5570455, Adenosylhomocysteinase, Aedes aegypti [Q1HQR0]

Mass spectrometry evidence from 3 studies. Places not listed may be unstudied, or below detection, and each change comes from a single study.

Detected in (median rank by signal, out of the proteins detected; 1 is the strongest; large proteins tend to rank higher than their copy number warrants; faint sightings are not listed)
- larva | no. 110 of 860 (1 study)
- embryo (Aedes aegypti with Wolbachia pipientis) | no. 140 of 1000 (1 study)
- testis (Aedes aegypti with Wolbachia pipientis) | no. 530 of 2400 (1 study)
- Aag-2 cells | no. 460 of 1400 (1 study)
- Aag-2 cells (Aedes aegypti with Chikungunya virus) | no. 460 of 1300 (1 study)

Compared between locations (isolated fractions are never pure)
- early embryo vs testis, in Aedes aegypti: 2.4× higher (n=3)